# Cer 40:0;O2

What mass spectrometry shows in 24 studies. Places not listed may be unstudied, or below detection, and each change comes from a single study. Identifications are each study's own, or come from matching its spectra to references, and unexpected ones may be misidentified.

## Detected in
blood plasma (Homo sapiens)	4 studies
cerebral cortex (Mus musculus)	3 studies
basal ganglia (Mus musculus)	2 studies
cerebellum (Mus musculus)	2 studies
hippocampus (Mus musculus)	2 studies
hypothalamus (Mus musculus)	2 studies
medulla (Mus musculus)	2 studies
midbrain (Mus musculus)	2 studies
olfactory bulb (Mus musculus)	2 studies
pons (Mus musculus)	2 studies
thalamus (Mus musculus)	2 studies
uterine flush (Bos taurus)	1 study
ileum (Canis lupus familiaris)	1 study
colon (Canis lupus familiaris)	1 study
rectum (Canis lupus familiaris)	1 study
tongue (Homo sapiens)	1 study
liver (Homo sapiens)	1 study
BE(2) cells (Homo sapiens)	1 study
CHLA-122 cells (Homo sapiens)	1 study
CHLA-15 cells (Homo sapiens)	1 study
umbilical cord blood plasma (Homo sapiens)	1 study
cord blood plasma (Homo sapiens)	1 study
intestinal lumen (Homo sapiens)	1 study
stool (Homo sapiens)	1 study
blood serum (Homo sapiens)	1 study
MIA PaCa-2 cells (Homo sapiens)	1 study
RCC4 cells (Homo sapiens)	1 study
juvenile whole animal (Metacarcinus magister)	1 study
cecal contents (Mus musculus)	1 study
gastric antrum (Mus musculus)	1 study
gastric corpus (Mus musculus)	1 study
blood serum (Mus musculus)	1 study
blood serum (Mus musculus with Toxoplasma gondii)	1 study
heart (Mus musculus)	1 study
liver (Mus musculus)	1 study
feces (Mus musculus)	1 study

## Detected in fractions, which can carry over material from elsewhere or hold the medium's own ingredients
culture medium (Cricetulus griseus)	1 study
gastric antrum, isolated glands (Mus musculus)	1 study
gastric corpus, isolated glands (Mus musculus)	1 study

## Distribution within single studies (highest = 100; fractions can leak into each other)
Mus musculus: hypothalamus 100, midbrain 63, thalamus 55, medulla 52, down to hippocampus 16

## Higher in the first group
after meal vs before meal, high-fat diet — blood plasma of rats fed a high-fat diet — 3.1× (n=10)
specific-pathogen-free microbiota vs germ-free — feces of adult C57BL/6 mice — 2.4× (n=6)
R92W-TnT mutant vs control — hearts of mice — 2.4× (n=8)